# Macaca fascicularis PRPF19, Pre-mRNA-processing factor 19

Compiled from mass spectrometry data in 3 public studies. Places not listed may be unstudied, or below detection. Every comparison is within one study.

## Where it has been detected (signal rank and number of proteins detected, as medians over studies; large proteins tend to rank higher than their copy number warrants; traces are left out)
cerebral cortex  #1700 of 5300 (1 study)
liver  #1700 of 4300 (1 study)
spinal cord  #1900 of 5200 (1 study)

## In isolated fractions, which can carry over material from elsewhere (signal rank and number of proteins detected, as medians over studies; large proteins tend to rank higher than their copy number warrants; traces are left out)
cerebral cortex, synaptosomes  #1800 of 7900 (1 study)